**Pseudomonas aeruginosa RNA polymerase sigma-54 factor (rpoN)**

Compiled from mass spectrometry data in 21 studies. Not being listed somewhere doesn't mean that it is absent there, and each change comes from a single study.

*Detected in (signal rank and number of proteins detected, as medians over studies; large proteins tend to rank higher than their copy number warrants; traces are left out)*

• cultured cells (Pseudomonas aeruginosa with Pseudomonas phage WCHPA-P1); rank 630 of 3400 (1 study)
• cultured cells (Pseudomonas aeruginosa with Pseudomonas phage phiKZ); rank 850 of 3000 (2 studies, 720 to 980)
• cultured cells; rank 870 of 2600 (18 studies, middle half 700 to 990)
• pellicle biofilm; rank 1100 of 1800 (1 study)
• intracellular in epithelial cells (Pseudomonas aeruginosa with Homo sapiens); rank 1800 of 4200 (1 study)